## Lrif1 – Ligand-dependent nuclear receptor-interacting factor 1, Mus musculus

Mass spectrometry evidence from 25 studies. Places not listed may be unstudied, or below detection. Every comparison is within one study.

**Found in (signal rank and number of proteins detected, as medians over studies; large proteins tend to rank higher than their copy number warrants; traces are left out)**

* γδT17 cells; rank 2300 of 6100 (1 study)
* Th2 cells; rank 4000 of 7200 (1 study)
* round spermatids; rank 4000 of 7000 (1 study)
* CD8+ T cells; rank 4100 of 7100 (3 studies, 4100 to 5400)
* CD4+ T cells; rank 4300 of 7500 (2 studies, 3600 to 5100)
* microglia; rank 4100 of 6000 (1 study)
* E0771 cells; rank 4200 of 6000 (1 study)
* lymph node T cells; rank 4700 of 7000 (1 study)
* MIN6 cells; rank 5200 of 8300 (1 study)
* testis; rank 6600 of 9500 (2 studies, 5700 to 7400)
* brain; rank 6900 of 9900 (1 study)
* kidney; rank 7400 of 11000 (1 study)

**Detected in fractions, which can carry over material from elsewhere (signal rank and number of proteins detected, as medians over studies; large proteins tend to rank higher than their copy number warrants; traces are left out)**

* forebrain excitatory neurons, nucleus; rank 510 of 2100 (1 study)

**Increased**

* anti-CD40 + IL-4 (40 h) vs naive, in B cells purified from lymph nodes of adult C57BL/6 mice: 1.9-fold (n=3)
* anti-IgM + anti-CD40 (40 h) vs naive, in B cells purified from lymph nodes of adult C57BL/6 mice: 1.5-fold (n=3)
* anti-IgM + anti-CD40 + IL-4 (40 h) vs naive, in B cells purified from lymph nodes of adult C57BL/6 mice: 1.7-fold (n=3)
* anti-IgM + IL-4 (40 h) vs naive, in B cells purified from lymph nodes of adult C57BL/6 mice: 2-fold (n=3)
* LB100 vs control shRNA without drug, both after 3 h telomere uncapping at 37 °C, in TRF2ts Trf2-/-;p53-/- mouse embryonic fibroblasts: 2-fold (n=3)
* 72 h of epiblast-like cell induction vs untreated, in mouse embryonic stem cells (E14TG2a) differentiated towards epiblast-like cells: 2-fold (n=4)
* osmotic stress (sucrose 450 mosm/L, 24 h) vs control medium, both mock transfected, in mouse embryonic fibroblast (MEF) cells: quantified only in mock osmotic (n=5)
* zygotene vs leptotene spermatocytes, in sorted male germ cells from mouse testis: 8-fold (n=3)

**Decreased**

* TLR9 ligand added vs none, in wild-type B cells stimulated with anti-IgM and anti-CD40, in splenic CD23+ B cells from mice, purified and stimulated in vitro: 1.8-fold (n=4)
* IgE, IL-4 and IL-33 vs untreated, in cultured primary mouse mast cells: 1.7-fold (n=4)

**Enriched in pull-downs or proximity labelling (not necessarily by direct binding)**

* CBX1 reader-BASU pull-down vs nuclear BASU alone, in streptavidin pull-downs of nuclear lysates from mouse embryonic stem cells expressing BASU-tagged constructs: quantified only in CBX1 reader (n=4)
* H3K9me3-targeted ProtA-Turbo vs IgG-targeted control, in Suv39h wild-type cells, in streptavidin pull-downs after antibody-targeted ProtA-Turbo biotinylation in mouse embryonic stem cells: quantified only in WT H3K9me3 (n=2)
* H3K9me3-targeted ProtA-Turbo vs IgG-targeted control, in Suv39h1/2 double knockout cells, in streptavidin pull-downs after antibody-targeted ProtA-Turbo biotinylation in mouse embryonic stem cells: quantified only in KO H3K9me3 (n=3)

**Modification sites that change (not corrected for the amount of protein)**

* T717 phosphorylation (Q8CDD9): HBSS starvation (1 h) vs fed DMEM, in ULK1-re-expressing cells, in ULK1/ULK2 double knockout mouse embryonic fibroblasts: 1.7-fold higher (n=5)